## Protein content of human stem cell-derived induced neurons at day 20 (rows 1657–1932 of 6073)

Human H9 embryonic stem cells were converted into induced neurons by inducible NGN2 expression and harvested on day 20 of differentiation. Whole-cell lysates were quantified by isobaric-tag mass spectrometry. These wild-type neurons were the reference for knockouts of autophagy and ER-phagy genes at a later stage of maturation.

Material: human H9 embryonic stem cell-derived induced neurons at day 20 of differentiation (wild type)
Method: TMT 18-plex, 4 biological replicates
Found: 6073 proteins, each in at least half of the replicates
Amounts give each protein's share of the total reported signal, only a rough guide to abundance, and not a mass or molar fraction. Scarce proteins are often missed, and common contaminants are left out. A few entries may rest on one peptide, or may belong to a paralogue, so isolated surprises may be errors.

TFRC (Transferrin receptor protein 1): 0.015%; ISY1 (Pre-mRNA-splicing factor ISY1 homolog): 0.015%; SH3GL2 (Endophilin-A1): 0.015%; RPL35A (Large ribosomal subunit protein eL33): 0.015%; STAMBP (STAM-binding protein): 0.015%; ATP5PD (ATP synthase peripheral stalk subunit d, mitochondrial): 0.015%; XXYLT1 (Xyloside xylosyltransferase 1): 0.015%; PLCL1 (Inactive phospholipase C-like protein 1): 0.015%; CAPRIN1 (Caprin-1): 0.015%; NCDN (Neurochondrin): 0.015%; RPL13A (Large ribosomal subunit protein uL13): 0.015%; UPF2 (Regulator of nonsense transcripts 2): 0.015%; ALDH16A1 (Aldehyde dehydrogenase family 16 member A1): 0.015%; MRPL4 (Large ribosomal subunit protein uL4m): 0.015%; SEC23IP (SEC23-interacting protein): 0.015%; DDI2 (Protein DDI1 homolog 2): 0.015%; CCDC22 (Coiled-coil domain-containing protein 22): 0.015%; DACH1 (Dachshund homolog 1): 0.015%; ATP5ME (ATP synthase F(0) complex subunit e, mitochondrial): 0.015%; SOD1 (Superoxide dismutase [Cu-Zn]): 0.015%; STAU2 (Double-stranded RNA-binding protein Staufen homolog 2): 0.015%; TPP1 (Tripeptidyl-peptidase 1): 0.014%; PLEKHM2 (Pleckstrin homology domain-containing family M member 2): 0.014%.
DNAJC3 (DnaJ homolog subfamily C member 3): 0.014%; HACD3 (Very-long-chain (3R)-3-hydroxyacyl-CoA dehydratase 3): 0.014%; PPP1R9B (Neurabin-2): 0.014%; RRAS2 (Ras-related protein R-Ras2): 0.014%; DMXL2 (DmX-like protein 2): 0.014%; TP53RK (EKC/KEOPS complex subunit TP53RK): 0.014%; DDX23 (Probable ATP-dependent RNA helicase DDX23): 0.014%; EBNA1BP2 (Probable rRNA-processing protein EBP2): 0.014%; PPP1R10 (Serine/threonine-protein phosphatase 1 regulatory subunit 10): 0.014%; NUP153 (Nuclear pore complex protein Nup153): 0.014%; AKAP8L (A-kinase anchor protein 8-like): 0.014%; DCPS (m7GpppX diphosphatase): 0.014%; PFDN5 (Prefoldin subunit 5): 0.014%; REEP2 (Receptor expression-enhancing protein 2): 0.014%; HPRT1 (Hypoxanthine-guanine phosphoribosyltransferase): 0.014%; SYNE1 (Nesprin-1): 0.014%; OAT (Ornithine aminotransferase, mitochondrial): 0.014%; MTHFD2 (Bifunctional methylenetetrahydrofolate dehydrogenase/cyclohydrolase, mitochondrial): 0.014%; HEXB (Beta-hexosaminidase subunit beta): 0.014%; SNX1 (Sorting nexin-1): 0.014%; PGRMC2 (Membrane-associated progesterone receptor component 2): 0.014%; VAC14 (Protein VAC14 homolog): 0.014%; NAMPT (Nicotinamide phosphoribosyltransferase): 0.014%.
CSTB (Cystatin-B): 0.014%; UBE2O ((E3-independent) E2 ubiquitin-conjugating enzyme): 0.014%; ALDOC (Fructose-bisphosphate aldolase C): 0.014%; DLAT (Dihydrolipoyllysine-residue acetyltransferase component of pyruvate dehydrogenase complex, mitochondrial): 0.014%; SMG1 (Serine/threonine-protein kinase SMG1): 0.014%; SRSF8 (Serine/arginine-rich splicing factor 8): 0.014%; MANBA (Beta-mannosidase): 0.014%; SCFD1 (Sec1 family domain-containing protein 1): 0.014%; MRPL16 (Large ribosomal subunit protein uL16m): 0.014%; CYB5R3 (NADH-cytochrome b5 reductase 3): 0.014%; VPS26A (Vacuolar protein sorting-associated protein 26A): 0.014%; PMVK (Phosphomevalonate kinase): 0.014%; NIPSNAP2 (Protein NipSnap homolog 2): 0.014%; MTA1 (Metastasis-associated protein MTA1): 0.014%; SH3PXD2A (SH3 and PX domain-containing protein 2A): 0.014%; TPT1 (Translationally-controlled tumor protein): 0.014%; UNC5C (Netrin receptor UNC5C): 0.014%; PSMA2 (Proteasome subunit alpha type-2): 0.014%; LAMTOR3 (Ragulator complex protein LAMTOR3): 0.014%; NDUFAF4 (NADH dehydrogenase [ubiquinone] 1 alpha subcomplex assembly factor 4): 0.014%; YTHDF3 (YTH domain-containing family protein 3): 0.014%; SORBS1 (Sorbin and SH3 domain-containing protein 1): 0.014%; EMD (Emerin): 0.014%.
ATG7 (Ubiquitin-like modifier-activating enzyme ATG7): 0.014%; PRPF19 (Pre-mRNA-processing factor 19): 0.014%; RECQL (ATP-dependent DNA helicase Q1): 0.014%; PPM1A (Protein phosphatase 1A): 0.014%; CELF3 (CUGBP Elav-like family member 3): 0.014%; TOP1 (DNA topoisomerase 1): 0.014%; BAG6 (Large proline-rich protein BAG6): 0.014%; MAP2K2 (Dual specificity mitogen-activated protein kinase kinase 2): 0.014%; GATAD2A (Transcriptional repressor p66-alpha): 0.014%; PFDN1 (Prefoldin subunit 1): 0.014%; NUP155 (Nuclear pore complex protein Nup155): 0.014%; PRKG2 (cGMP-dependent protein kinase 2): 0.014%; NMT2 (Glycylpeptide N-tetradecanoyltransferase 2): 0.014%; MTREX (Exosome RNA helicase MTR4): 0.014%; SEC63 (Translocation protein SEC63 homolog): 0.014%; WIZ (Protein Wiz): 0.014%; CADM2 (Cell adhesion molecule 2): 0.014%; TPM1 (Tropomyosin alpha-1 chain): 0.014%; MMUT (Methylmalonyl-CoA mutase, mitochondrial): 0.014%; RANBP3 (Ran-binding protein 3): 0.014%; SEC24C (Protein transport protein Sec24C): 0.014%; AASDHPPT (L-aminoadipate-semialdehyde dehydrogenase-phosphopantetheinyl transferase): 0.014%; RAP1GDS1 (Rap1 GTPase-GDP dissociation stimulator 1): 0.014%.
PPP6R2 (Serine/threonine-protein phosphatase 6 regulatory subunit 2): 0.014%; AHSA1 (Activator of 90 kDa heat shock protein ATPase homolog 1): 0.014%; SH3BP1 (SH3 domain-binding protein 1): 0.014%; MTHFD1L (Monofunctional C1-tetrahydrofolate synthase, mitochondrial): 0.014%; SVIP (Small VCP/p97-interacting protein): 0.014%; ARID1A (AT-rich interactive domain-containing protein 1A): 0.014%; SPG7 (Mitochondrial inner membrane m-AAA protease component paraplegin): 0.014%; ATXN10 (Ataxin-10): 0.014%; UGDH (UDP-glucose 6-dehydrogenase): 0.014%; SNX18 (Sorting nexin-18): 0.014%; APOOL (MICOS complex subunit MIC27): 0.014%; NOP16 (Nucleolar protein 16): 0.014%; ADGRL3 (Adhesion G protein-coupled receptor L3): 0.014%; FSD1L (FSD1-like protein): 0.014%; TTYH3 (Protein tweety homolog 3): 0.014%; GEMIN5 (Gem-associated protein 5): 0.014%; GGA1 (ADP-ribosylation factor-binding protein GGA1): 0.014%; ERAP1 (Endoplasmic reticulum aminopeptidase 1): 0.014%; SRSF6 (Serine/arginine-rich splicing factor 6): 0.014%; AUH (Methylglutaconyl-CoA hydratase, mitochondrial): 0.014%; USP15 (Ubiquitin carboxyl-terminal hydrolase 15): 0.014%; AP3B2 (AP-3 complex subunit beta-2): 0.014%; GSTZ1 (G3V4T6_HUMAN Maleylacetoacetate isomerase): 0.014%.
PPM1E (Protein phosphatase 1E): 0.014%; RBBP9 (Serine hydrolase RBBP9): 0.014%; ATP9A (Probable phospholipid-transporting ATPase IIA): 0.014%; RIMS1 (Regulating synaptic membrane exocytosis protein 1): 0.013%; PTPN13 (Tyrosine-protein phosphatase non-receptor type 13): 0.013%; LMOD1 (Leiomodin-1): 0.013%; PGM3 (Phosphoacetylglucosamine mutase): 0.013%; OTUB1 (Ubiquitin thioesterase OTUB1): 0.013%; ETFB (Electron transfer flavoprotein subunit beta): 0.013%; NSDHL (Sterol-4-alpha-carboxylate 3-dehydrogenase, decarboxylating): 0.013%; PFKP (ATP-dependent 6-phosphofructokinase, platelet type): 0.013%; PIK3C2B (Phosphatidylinositol 4-phosphate 3-kinase C2 domain-containing subunit beta): 0.013%; HNRNPUL1 (Heterogeneous nuclear ribonucleoprotein U-like protein 1): 0.013%; SNX27 (Sorting nexin-27): 0.013%; ZC2HC1A (Zinc finger C2HC domain-containing protein 1A): 0.013%; HNRNPUL2 (Heterogeneous nuclear ribonucleoprotein U-like protein 2): 0.013%; GNAQ (Guanine nucleotide-binding protein G(q) subunit alpha): 0.013%; HSD17B12 (Very-long-chain 3-oxoacyl-CoA reductase): 0.013%; NEFH (Neurofilament heavy polypeptide): 0.013%; SCYL1 (N-terminal kinase-like protein): 0.013%; ADRM1 (Proteasomal ubiquitin receptor ADRM1): 0.013%; RBM15B (Putative RNA-binding protein 15B): 0.013%; CLPX (ATP-dependent clpX-like chaperone, mitochondrial): 0.013%.
IDS (Iduronate 2-sulfatase): 0.013%; RTF1 (RNA polymerase-associated protein RTF1 homolog): 0.013%; MMAA (Methylmalonic aciduria type A protein, mitochondrial): 0.013%; NEK7 (Serine/threonine-protein kinase Nek7): 0.013%; OSBPL11 (Oxysterol-binding protein-related protein 11): 0.013%; STX1A (Syntaxin-1A): 0.013%; IDH3A (Isocitrate dehydrogenase [NAD] subunit alpha, mitochondrial): 0.013%; PPCS (Phosphopantothenate--cysteine ligase): 0.013%; GATD3 (Glutamine amidotransferase-like class 1 domain-containing protein 3, mitochondrial): 0.013%; C1orf198 (Uncharacterized protein C1orf198): 0.013%; ARVCF (Splicing regulator ARVCF): 0.013%; NDUFS8 (NADH dehydrogenase [ubiquinone] iron-sulfur protein 8, mitochondrial): 0.013%; MRPL2 (Large ribosomal subunit protein uL2m): 0.013%; PTGFRN (Prostaglandin F2 receptor negative regulator): 0.013%; THSD7B (Thrombospondin type-1 domain-containing protein 7B): 0.013%; NOP56 (Nucleolar protein 56): 0.013%; EXOC4 (Exocyst complex component 4): 0.013%; DDX24 (ATP-dependent RNA helicase DDX24): 0.013%; NUP62 (Nuclear pore glycoprotein p62): 0.013%; RPRD2 (Regulation of nuclear pre-mRNA domain-containing protein 2): 0.013%; SBF1 (Myotubularin-related protein 5): 0.013%; DHX38 (Pre-mRNA-splicing factor ATP-dependent RNA helicase PRP16): 0.013%; SEL1L (Protein sel-1 homolog 1): 0.013%.
PSMB7 (Proteasome subunit beta type-7): 0.013%; PPID (Peptidyl-prolyl cis-trans isomerase D): 0.013%; BRSK2 (Serine/threonine-protein kinase BRSK2): 0.013%; TMEM30A (Cell cycle control protein 50A): 0.013%; PNP (Purine nucleoside phosphorylase): 0.013%; APTX (Aprataxin): 0.013%; CIRBP (Cold-inducible RNA-binding protein): 0.013%; SIN3B (Paired amphipathic helix protein Sin3b): 0.013%; GNG2 (Guanine nucleotide-binding protein G(I)/G(S)/G(O) subunit gamma-2): 0.013%; PRKAR1A (cAMP-dependent protein kinase type I-alpha regulatory subunit): 0.013%; KIF3B (Kinesin-like protein KIF3B): 0.013%; CPT1C (Palmitoyl thioesterase CPT1C): 0.013%; PTBP3 (Polypyrimidine tract-binding protein 3): 0.013%; GNB1 (Guanine nucleotide-binding protein G(I)/G(S)/G(T) subunit beta-1): 0.013%; ACP1 (Low molecular weight phosphotyrosine protein phosphatase): 0.013%; BSN (Protein bassoon): 0.013%; AP1B1 (AP-1 complex subunit beta-1): 0.013%; GRHPR (Glyoxylate reductase/hydroxypyruvate reductase): 0.013%; SAR1B (Small COPII coat GTPase SAR1B): 0.013%; UBE2I (SUMO-conjugating enzyme UBC9): 0.013%; NRP1 (Neuropilin-1): 0.013%; BCAT1 (Branched-chain-amino-acid aminotransferase, cytosolic): 0.013%; DDX19B (ATP-dependent RNA helicase DDX19B): 0.013%.
MTCL1 (Microtubule cross-linking factor 1): 0.013%; NEK9 (Serine/threonine-protein kinase Nek9): 0.013%; DHTKD1 (2-oxoadipate dehydrogenase complex component E1): 0.013%; PDE4DIP (Myomegalin): 0.013%; WIPF2 (WAS/WASL-interacting protein family member 2): 0.013%; PAIP1 (Polyadenylate-binding protein-interacting protein 1): 0.013%; CRK (Adapter molecule crk): 0.013%; MAPRE3 (Microtubule-associated protein RP/EB family member 3): 0.013%; BCKDHA (2-oxoisovalerate dehydrogenase subunit alpha, mitochondrial): 0.013%; UBQLN1 (Ubiquilin-1): 0.013%; ALAD (Delta-aminolevulinic acid dehydratase): 0.013%; DNPEP (Aspartyl aminopeptidase): 0.013%; TTLL12 (Tubulin--tyrosine ligase-like protein 12): 0.013%; ACBD6 (Acyl-CoA-binding domain-containing protein 6): 0.013%; SAFB2 (Scaffold attachment factor B2): 0.013%; NDUFB11 (NADH dehydrogenase [ubiquinone] 1 beta subcomplex subunit 11, mitochondrial): 0.013%; MAPK8IP1 (C-Jun-amino-terminal kinase-interacting protein 1): 0.013%; OGDH (2-oxoglutarate dehydrogenase complex component E1): 0.013%; CHMP1A (Charged multivesicular body protein 1a): 0.013%; CLPB (Mitochondrial disaggregase): 0.013%; RPL24 (Large ribosomal subunit protein eL24): 0.013%; FHL1 (Four and a half LIM domains protein 1): 0.013%; HEXA (Beta-hexosaminidase subunit alpha): 0.013%.
PAK3 (Serine/threonine-protein kinase PAK 3): 0.013%; CAPN2 (Calpain-2 catalytic subunit): 0.013%; MYBBP1A (Myb-binding protein 1A): 0.013%; EPS15L1 (Epidermal growth factor receptor substrate 15-like 1): 0.013%; MGST3 (Glutathione S-transferase 3, mitochondrial): 0.013%; ABCF1 (ATP-binding cassette sub-family F member 1): 0.013%; TACC2 (Transforming acidic coiled-coil-containing protein 2): 0.013%; ADCY9 (Adenylate cyclase type 9): 0.013%; ARFGAP2 (ADP-ribosylation factor GTPase-activating protein 2): 0.013%; SARM1 (NAD(+) hydrolase SARM1): 0.013%; CRAT (Carnitine O-acetyltransferase): 0.013%; NXN (Nucleoredoxin): 0.013%; RAB4B (Ras-related protein Rab-4B): 0.013%; SLC39A6 (Zinc transporter ZIP6): 0.013%; ANKRD28 (Serine/threonine-protein phosphatase 6 regulatory ankyrin repeat subunit A): 0.013%; NIPSNAP3A (Protein NipSnap homolog 3A): 0.013%; FAM120A (Constitutive coactivator of PPAR-gamma-like protein 1): 0.013%; USP22 (Ubiquitin carboxyl-terminal hydrolase 22): 0.013%; RANBP6 (Ran-binding protein 6): 0.013%; ISYNA1 (Inositol-3-phosphate synthase 1): 0.013%; TMEM120B (Transmembrane protein 120B): 0.013%; STK4 (Serine/threonine-protein kinase 4): 0.013%; PTK2 (Focal adhesion kinase 1): 0.013%.
SCAI (Protein SCAI): 0.013%; SMG7 (Nonsense-mediated mRNA decay factor SMG7): 0.013%; TXNDC17 (Thioredoxin domain-containing protein 17): 0.013%; EBF3 (Transcription factor COE3): 0.013%; SORBS2 (Sorbin and SH3 domain-containing protein 2): 0.013%; AKR7A2 (Aflatoxin B1 aldehyde reductase member 2): 0.013%; NCBP3 (Nuclear cap-binding protein subunit 3): 0.013%; MEMO1 (Protein MEMO1): 0.013%; NUP58 (Nucleoporin p58/p45): 0.013%; MRPS6 (Small ribosomal subunit protein bS6m): 0.013%; MON2 (Protein MON2 homolog): 0.013%; ASCC3 (Activating signal cointegrator 1 complex subunit 3): 0.013%; SYNRG (Synergin gamma): 0.013%; SEMA6A (Semaphorin-6A): 0.012%; ALDH1A1 (Aldehyde dehydrogenase 1A1): 0.012%; USP8 (Ubiquitin carboxyl-terminal hydrolase 8): 0.012%; TMEM132A (Transmembrane protein 132A): 0.012%; VPS39 (Vam6/Vps39-like protein): 0.012%; FLII (Protein flightless-1 homolog): 0.012%; TM9SF2 (Transmembrane 9 superfamily member 2): 0.012%; PACS1 (Phosphofurin acidic cluster sorting protein 1): 0.012%; STX5 (Syntaxin-5): 0.012%; PSMD4 (26S proteasome non-ATPase regulatory subunit 4): 0.012%.
PLCL2 (Inactive phospholipase C-like protein 2): 0.012%; CTTNBP2NL (CTTNBP2 N-terminal-like protein): 0.012%; GALNT16 (Polypeptide N-acetylgalactosaminyltransferase 16): 0.012%; NOL9 (Polynucleotide 5'-hydroxyl-kinase NOL9): 0.012%; PLAA (Phospholipase A-2-activating protein): 0.012%; PSMB2 (Proteasome subunit beta type-2): 0.012%; TBRG4 (FAST kinase domain-containing protein 4): 0.012%; ERI3 (ERI1 exoribonuclease 3): 0.012%; DNM3 (Dynamin-3): 0.012%; SCD (Stearoyl-CoA desaturase): 0.012%; DCTN4 (Dynactin subunit 4): 0.012%; APLP1 (Amyloid beta precursor like protein 1): 0.012%; ATE1 (Arginyl-tRNA--protein transferase 1): 0.012%; G3BP1 (Ras GTPase-activating protein-binding protein 1): 0.012%; VANGL2 (Vang-like protein 2): 0.012%; PMPCA (Mitochondrial-processing peptidase subunit alpha): 0.012%; RPL10 (Large ribosomal subunit protein uL16): 0.012%; CLCN6 (H(+)/Cl(-) exchange transporter 6): 0.012%; AKT2 (RAC-beta serine/threonine-protein kinase): 0.012%; GET3 (ATPase GET3): 0.012%; RASAL2 (Ras GTPase-activating protein nGAP): 0.012%; OS9 (Protein OS-9): 0.012%; CNTNAP3B (Contactin-associated protein-like 3B): 0.012%.